## At3g13410 (2-C-methyl-D-erythritol 4-phosphate cytidylyltransferase) in Arabidopsis thaliana

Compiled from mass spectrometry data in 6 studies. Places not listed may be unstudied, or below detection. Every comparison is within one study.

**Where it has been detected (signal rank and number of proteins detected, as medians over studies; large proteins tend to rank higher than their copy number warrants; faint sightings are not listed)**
• seed	#1800 of 7800 (1 study)
• whole plant	#3300 of 10000 (1 study)
• rosette	#2300 of 4600 (2 studies, 2300 to 2400)

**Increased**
• imbibed (48 h) vs freshly harvested seeds, polysomal fraction — seeds of Arabidopsis thaliana accession Col-0 — 7.8x (n=3)

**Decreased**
• Cvi-0 vs Col-0, imbibed seeds, polysomal fraction — seeds of Arabidopsis thaliana accession Cvi-0 vs seeds of Arabidopsis thaliana accession Col-0 — 2.2x (n=3)

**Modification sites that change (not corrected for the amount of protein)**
• K104 ubiquitination (K-ε-GG) (AT3G13410): dexamethasone (10 µM, 6 h, VND7 induction) vs mock, in VND7-VP16-GR line — 10-day-old Arabidopsis thaliana seedlings — 5.7x lower (n=4)